Sus scrofa ARF6 – ADP-ribosylation factor 6 [Q007T5]

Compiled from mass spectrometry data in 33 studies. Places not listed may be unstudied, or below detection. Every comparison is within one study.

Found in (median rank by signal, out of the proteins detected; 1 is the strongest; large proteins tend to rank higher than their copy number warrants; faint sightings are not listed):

monocyte-derived macrophages: no. 65 of 170 (1 study)
pancreatic ductal organoids: no. 470 of 8300 (1 study)
monocyte-derived macrophages (Sus scrofa with Suid alphaherpesvirus 1): no. 81 of 200 (1 study)
cecum: no. 360 of 3500 (1 study)
distal colon: no. 350 of 3200 (1 study)
monocyte-derived macrophages (Sus scrofa with African swine fever virus): no. 120 of 270 (1 study)
sperm: no. 320 of 1700 (1 study)
lung: no. 660 of 6100 (1 study)
duodenum: no. 530 of 3500 (1 study)
proximal colon: no. 540 of 3500 (1 study)
ileum: no. 540 of 3300 (1 study)
stomach pylorus: no. 520 of 3000 (1 study)
stomach fundus: no. 590 of 2400 (1 study)
glomerulus: no. 490 of 1400 (1 study)
WSL cells: no. 790 of 3300 (2 studies, 410 to 1200)
sperm: no. 570 of 1500 (2 studies, 400 to 740)
liver: no. 940 of 3700 (2 studies, 860 to 1000)
pituitary gland: no. 1400 of 6400 (1 study)
longissimus dorsi muscle: no. 1300 of 5100 (1 study)
lung: no. 1400 of 4600 (1 study)
jejunum: no. 800 of 1300 (1 study)
lung lower lobe: no. 1300 of 3200 (1 study)
granulosa cells: no. 1500 of 4300 (1 study)
muscle satellite cells: no. 1300 of 2700 (1 study)
vocal fold: no. 990 of 1600 (1 study)
peripheral blood mononuclear cells: no. 1300 of 2800 (1 study)
kidney: no. 1400 of 3300 (1 study)
lung upper lobe: no. 1400 of 2900 (1 study)
liver: no. 990 of 1500 (1 study)
caudate nucleus: no. 2000 of 5100 (1 study)
heart left ventricle: no. 1800 of 3500 (1 study)
anterior pituitary cells: no. 2400 of 6400 (1 study)
pancreas: no. 2500 of 6500 (2 studies, 1800 to 3100)
breast: no. 1500 of 2200 (1 study)
cerebral cortex: no. 2200 of 4600 (1 study)
left ventricle: no. 2500 of 5000 (1 study)
right ventricle: no. 2600 of 5000 (1 study)
left atrium: no. 2800 of 5200 (1 study)
right atrium: no. 2800 of 5200 (1 study)
endometrium: no. 2900 of 5100 (1 study)

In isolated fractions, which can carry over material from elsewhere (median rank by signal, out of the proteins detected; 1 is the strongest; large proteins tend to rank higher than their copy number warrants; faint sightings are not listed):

gastric parietal cells, tubulovesicles: no. 230 of 2400 (1 study)
gastric parietal cells, stimulation-associated vesicles: no. 370 of 2400 (1 study)
seminal plasma, extracellular vesicles: no. 280 of 1200 (1 study)